# Oryctolagus cuniculus Phosphoglycerate mutase (PGAM2)

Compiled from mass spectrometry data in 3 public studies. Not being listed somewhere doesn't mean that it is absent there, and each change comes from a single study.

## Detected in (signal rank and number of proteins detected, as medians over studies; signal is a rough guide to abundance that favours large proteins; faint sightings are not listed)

  heart left ventricle [no. 73 of 4300 (1 study)]
  seminal plasma [no. 29 of 460 (1 study)]

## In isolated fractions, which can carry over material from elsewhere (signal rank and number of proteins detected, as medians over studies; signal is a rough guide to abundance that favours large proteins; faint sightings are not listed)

  brain, extracellular vesicles [no. 400 of 1600 (1 study)]